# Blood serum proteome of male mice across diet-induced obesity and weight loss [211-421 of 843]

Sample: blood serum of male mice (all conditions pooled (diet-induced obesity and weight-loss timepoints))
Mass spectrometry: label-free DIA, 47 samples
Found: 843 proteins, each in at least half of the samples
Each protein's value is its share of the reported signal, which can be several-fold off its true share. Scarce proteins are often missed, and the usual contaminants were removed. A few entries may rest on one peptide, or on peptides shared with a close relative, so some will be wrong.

rank	symbol	amount (ppm)	detected in
211	Slpi	68	47/47
212	P01820	67	47/47
213	Habp2	67	47/47
214	Ace	66	47/47
215	P01634	64	47/47
216	Flt4	63	47/47
217	Cela2a	63	47/47
218	Mst1	63	47/47
219	P01675	62	47/47
220	Treml1	61	47/47
221	Ca1	61	46/47
222	Sphkap	60	46/47
223	Pcyox1	59	47/47
224	P01843	58	47/47
225	Igkv5-48	58	47/47
226	Tfpi	57	47/47
227	P84750	57	47/47
228	Hspa5	55	47/47
229	Orm2	55	47/47
230	Man1a1	54	47/47
231	Saa1	52	47/47
232	Ccl8	51	47/47
233	Rnf103	50	46/47
234	Atp7b	50	46/47
235	P01746	50	47/47
236	Gp5	50	47/47
237	Ldha	49	47/47
238	Hspa8	49	47/47
239	Icam1	48	47/47
240	Lbp	48	47/47
241	Ca2	47	46/47
242	P18524	47	45/47
243	Igkv9-120	46	47/47
244	Amy2a5	46	47/47
245	Postn	45	47/47
246	Cd34	44	46/47
247	Ighv3-6	44	47/47
248	Camp	43	47/47
249	Saa2	43	47/47
250	Ncam1	42	47/47
251	Ppia	41	47/47
252	Napsa	41	46/47
253	Vrk1	41	37/47
254	Sparcl1	40	47/47
255	P01662	40	47/47
256	P01786	39	47/47
257	Cst3	39	47/47
258	Lipc	39	47/47
259	P01647	39	47/47
260	Ctsd	39	47/47
261	Mug2	39	47/47
262	Col1a1	38	47/47
263	Ctrb1	38	47/47
264	P01628	38	43/47
265	Tmsb4x/Tmsb10	38	47/47
266	Me1	37	47/47
267	Igfbp2	37	47/47
268	Cdh5	37	47/47
269	Dnah5	36	47/47
270	P01804	36	46/47
271	Hsp90ab1	36	47/47
272	Igkv7-33	35	47/47
273	Ces2a	35	47/47
274	F7	34	47/47
275	Ppic	34	47/47
276	Ctbs	34	47/47
277	Chga	34	47/47
278	Cd44	34	47/47
279	P01806	33	46/47
280	P01728	33	47/47
281	Exo1	33	46/47
282	Sell	33	47/47
283	Hoxa11	33	46/47
284	Gpx1	32	47/47
285	Mup18/Mup6/Mup11	31	47/47
286	Ctsa	31	47/47
287	Il18bp	30	47/47
288	Ldhb	30	47/47
289	Cdh1	30	47/47
290	Tuba1b	29	47/47
291	Dspp	29	47/47
292	Adh1	29	47/47
293	Clec11a	29	47/47
294	P01636	28	47/47
295	Pebp1	28	47/47
296	Gclc	27	45/47
297	Pgk1	27	47/47
298	Pnp	26	47/47
299	P01630	26	47/47
300	Ltf	26	46/47
301	Eef1a1	25	47/47
302	P01750	25	47/47
303	Prdx1	25	47/47
304	P01810	25	47/47
305	H6pd	25	47/47
306	Glycam1	25	47/47
307	Prg4	24	47/47
308	Lman1	24	46/47
309	Apof	24	47/47
310	P01674	24	47/47
311	Hsp90b1	24	47/47
312	Tubb5/Tubb2a/Tubb2b	24	47/47
313	Pgam2	24	46/47
314	Iglc3	24	47/47
315	Nme2	23	47/47
316	Man2b1	22	47/47
317	Ggh	22	47/47
318	Gstp1	22	47/47
319	Col3a1	22	47/47
320	Myl6	22	44/47
321	Fabp1	22	45/47
322	Procr	21	46/47
323	Igfbp3	21	47/47
324	Ctse	21	47/47
325	Ces1e	21	44/47
326	Pfn1	21	47/47
327	Adamts13	20	46/47
328	Mertk	20	47/47
329	Cxcl5	20	47/47
330	H2-K1	20	47/47
331	Eno2	20	46/47
332	Krtdap	20	37/47
333	Tkt	19	47/47
334	Sod1	19	47/47
335	Mmrn1	19	47/47
336	Colec11	19	47/47
337	Olfm1	19	47/47
338	Znf382	19	33/47
339	Enpp2	19	47/47
340	Fabp4	19	47/47
341	Slc3a2	19	46/47
342	Antxr2	18	47/47
343	Pygm	18	47/47
344	Retnlg	18	47/47
345	Tagln2	18	47/47
346	Umod	18	47/47
347	Hamp	18	47/47
348	Timp2	18	46/47
349	Arhgdia	18	47/47
350	Mup20	18	46/47
351	S100a6	18	47/47
352	P03976	17	46/47
353	Igf1	17	47/47
354	Igfbp4	17	47/47
355	Asl	17	47/47
356	Tpi1	17	47/47
357	Oaf	17	47/47
358	Minpp1	17	47/47
359	Il1r2	17	47/47
360	Pgm1	17	47/47
361	Cdh17	17	47/47
362	Psma5	17	46/47
363	Gm94	16	47/47
364	Dnaaf1	16	38/47
365	Adgre5	16	47/47
366	Mnat1	16	41/47
367	Plxdc2	16	47/47
368	Sord	16	47/47
369	Mrc1	16	46/47
370	Vcl	16	47/47
371	Gfm1	16	47/47
372	Gpi	16	46/47
373	Dpep2	16	47/47
374	Igfbp5	16	47/47
375	Dhrs11	16	42/47
376	Aldh1a1	15	47/47
377	Pla2g7	15	47/47
378	Ywhaz	15	47/47
379	Ran	15	47/47
380	Ctss	15	46/47
381	Ptgds	15	33/47
382	Adgrf5	15	47/47
383	Ccng1	15	36/47
384	Reg3g	15	45/47
385	Cd163	15	47/47
386	Ctsl	15	46/47
387	Ctsz	14	47/47
388	Cacybp	14	29/47
389	Erap1	14	46/47
390	Retnla	14	47/47
391	Ak1	14	47/47
392	Park7	14	47/47
393	Angpt1	14	47/47
394	Ppp1r13b	14	47/47
395	Clec4f	14	47/47
396	Icoslg	14	47/47
397	Pgam1	14	47/47
398	Gstm1	14	47/47
399	Cdh13	13	47/47
400	Tubb4b	13	46/47
401	Blvrb	13	47/47
402	Mmp2	13	47/47
403	Tbc1d22a	13	45/47
404	Spp1	13	47/47
405	Dkk3	13	47/47
406	Prdx6	13	47/47
407	Vat1	13	47/47
408	Hspa4	13	47/47
409	Extl2	13	43/47
410	Spink1	13	47/47
411	Gstm2	13	47/47
412	Kat2a	13	46/47
413	Pmel	13	47/47
414	Cat	13	47/47
415	Hgd	12	44/47
416	Psma1	12	46/47
417	P10404	12	47/47
418	Selenbp1	12	47/47
419	Dbi	12	46/47
420	Ighv1-61	12	47/47
421	Mmrn2	12	46/47